**wdp, Protein windpipe in Drosophila melanogaster**

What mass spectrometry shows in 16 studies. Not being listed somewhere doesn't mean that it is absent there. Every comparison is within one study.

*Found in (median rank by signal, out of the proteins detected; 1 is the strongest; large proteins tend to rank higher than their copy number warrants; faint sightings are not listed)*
- prepupa: #810 of 6900 (1 study)
- larva: #820 of 5100 (2 studies, 750 to 880)
- whole body: #960 of 3100 (3 studies, 780 to 1600)
- testis: #1400 of 5700 (1 study)
- head: #1500 of 4600 (4 studies, 520 to 1800)
- female reproductive tract: #1000 of 1700 (1 study)
- flight muscle: #1300 of 2200 (1 study)
- midgut: #1600 of 2400 (1 study)

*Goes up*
- P. entomophila infection (16 h) vs uninfected, in dissected guts of adult male Drosophila melanogaster: 1.5-fold (n=5)
- P. entomophila infection (16 h) vs uninfected, in dissected guts of adult female Drosophila melanogaster: 2.6-fold (n=5)

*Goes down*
- Virilizer knockdown vs lacZ control knockdown, in Drosophila S2R+ cells: 1.6-fold (n=4)

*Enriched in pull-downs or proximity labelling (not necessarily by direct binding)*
- Golgi Mgat2-TurboID vs cytosolic V5-TurboID labeling, in NeutrAvidin pull-downs of biotinylated proteins from fat body of Drosophila melanogaster larvae 6 h after wing imaginal disc ablation: 2.1-fold (n=3)
- Golgi Mgat2-TurboID vs lacZ without TurboID, in NeutrAvidin pull-downs of biotinylated proteins from fat body of Drosophila melanogaster larvae 6 h after wing imaginal disc ablation: 8-fold (n=3)
- Golgi Mgat2-TurboID vs lacZ without TurboID, in NeutrAvidin pull-downs of biotinylated proteins from fat body of Drosophila melanogaster larvae 0 h after wing imaginal disc ablation: quantified only in Golgi Mgat2-TurboID (n=3)
- cytosolic V5-TurboID vs lacZ without TurboID, in NeutrAvidin pull-downs of biotinylated proteins from fat body of Drosophila melanogaster larvae 0 h after wing imaginal disc ablation: quantified only in cytosolic V5-TurboID (n=3); this study has 2 more such comparisons
- active TurboID-Rab2 Q65L vs inactive TurboID-Rab2 S20N, in streptavidin pull-downs of biotinylated proteins from flies with pan-neuronal expression of TurboID-Rab2: 3.9-fold (n=4)